Fjoh_0881 – Fumarate hydratase class I, Flavobacterium johnsoniae

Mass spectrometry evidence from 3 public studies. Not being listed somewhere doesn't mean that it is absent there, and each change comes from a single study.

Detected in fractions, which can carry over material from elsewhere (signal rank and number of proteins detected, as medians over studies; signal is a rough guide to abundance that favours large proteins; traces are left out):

cultured cells, soluble fraction; #96 of 2400 (1 study)
cultured cells, culture medium; #190 of 1200 (1 study)
cultured cells, membranes; #480 of 1600 (1 study)
cultured cells, outer membrane; #520 of 1800 (1 study)